# TMCO4 Transmembrane and coiled-coil domain-containing protein 4, Homo sapiens

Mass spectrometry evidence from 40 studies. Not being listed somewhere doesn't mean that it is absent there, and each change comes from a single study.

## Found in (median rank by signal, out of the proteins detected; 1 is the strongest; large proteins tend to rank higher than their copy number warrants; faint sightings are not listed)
- memory T cells; no. 1200 of 5500 (1 study)
- patient-derived tumoroids; no. 2200 of 6600 (1 study)
- SW480 cells; no. 3800 of 6900 (1 study)
- sperm; no. 3900 of 6800 (2 studies, 2700 to 5100)
- KM12C cells; no. 3900 of 6800 (1 study)
- Huh7 cells; no. 4000 of 6200 (1 study)
- HCT116 cells; no. 4200 of 6700 (1 study)
- jejunal enteroids; no. 4500 of 6700 (1 study)
- KM12SM cells; no. 4500 of 6700 (1 study)
- MCF-7 cells; no. 4700 of 7000 (2 studies, 4400 to 5000)
- BT-20 cells; no. 5100 of 8100 (1 study)
- colon organoids; no. 4900 of 7500 (1 study)
- 1321N1 cells; no. 6000 of 11000 (1 study)
- U2OS cells; no. 5400 of 8700 (1 study)
- placenta barrier model; no. 4900 of 7000 (1 study)
- HMy2.C1R cells; no. 5100 of 7700 (1 study)
- breast; no. 5000 of 7300 (1 study)
- fibroblasts (Homo sapiens with Murine respirovirus); no. 5100 of 7300 (1 study)
- fibroblasts; no. 5100 of 7300 (1 study)
- SEM cells; no. 5500 of 8100 (1 study)
- LS180 cells; no. 6600 of 11000 (1 study)
- MDA-MB-231 cells; no. 6300 of 9500 (2 studies, 6000 to 6500)
- prostate cancer cells; no. 6700 of 9600 (1 study)
- MDA-MB-468 cells; no. 7300 of 11000 (1 study)

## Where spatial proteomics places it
- cytosol (UniProt gives membrane); NCI-H2009 cells, HEK293 cells
- cytosol, including cytoskeleton (UniProt gives membrane); U251 cells

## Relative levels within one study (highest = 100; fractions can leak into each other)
- HCC70 cells 100, HCC1569 cells 83, HCC1187 cells 54, SK-BR-3 cells 52, down to MCF7 cells 26
- LC4-1 cells 100, 380 cells 95, Kasumi-2 cells 88, COG-LL-402h cells 87, down to DND-41 cells 20

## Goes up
- human 22Rv1 prostate cancer cells vs human RWPE-1 benign prostate epithelial cells | 22Rv1 prostate cancer cells vs benign RWPE-1 cells, both in MEM | 1.6x (n=3)
- human MCF7 breast cancer cells | long-term estrogen-deprived (LTED) cells in their own estrogen-free medium vs parental cells in normal medium | 1.9x (n=3)
- human PANC-1 pancreatic cancer cells | RMC-7977 (168 h) vs DMSO | 2.4x (n=3)
- PMA-differentiated human THP-1 macrophages vs human THP-1 cells | PMA-differentiated M0 macrophages vs undifferentiated THP-1 monocytes | quantified only in M0 (n=3)
- human naive pluripotent stem cells differentiated in 2D culture toward trophectoderm | 2% DMSO vs N2B27 medium without DMSO | 1.8x
- human U251 glioblastoma cells under continuous temozolomide treatment | temozolomide for 6 days vs untreated | 1.7x (n=5)

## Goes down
- human HCC827 lung adenocarcinoma cells | gefitinib-resistant HCC827/GR vs parental HCC827 | 1.8x (n=3)
- human HCT-116 colon cancer cells | CB039 (24 h) vs DMSO | 2.1x (n=4)
- human HCT-116 colon cancer cells | CB093 (24 h) vs DMSO | 1.6x (n=4)
- proliferative early-passage human IMR90 lung fibroblasts | Inflachromene (5 days) vs untreated | 1.5x (n=3)
- proliferative early-passage human IMR90 lung fibroblasts | DMAG-17 (3 days) vs untreated | 1.5x (n=3)
- human induced pluripotent stem cells 201B7 vs human dermal fibroblasts HDF1388 in culture | iPSC 201B7 vs parental dermal fibroblasts | 2.2x (n=3)
- human induced pluripotent stem cells differentiated into keratinocytes in culture | passage 0 vs day 17 of differentiation | 1.6x (n=5)
- human MDA-MB-231 breast cancer cells | WEHI-092 (6 h) vs DMSO | 1.7x (n=5)
- in vitro differentiated human SGBS adipocytes | 10 µM TCBPA vs DMSO (8 days) | 1.7x (n=4)

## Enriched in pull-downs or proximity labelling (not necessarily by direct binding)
- streptavidin pull-downs of biotinylated proteins from human HCT116 cells | BioID2-CLUH vs GFP-BioID2 | 6.1x (n=3)

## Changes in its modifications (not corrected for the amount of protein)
- S171 and/or S177 phosphorylation (Q5TGY1): human skin-derived mast cells cultured from skin | SCF (30 min) vs untreated | 2.9x lower (n=3)
- S171 and/or S177 phosphorylation (Q5TGY1): human skin-derived mast cells cultured from foreskin tissue | SCF (30 min) vs untreated | 2.9x lower (n=3)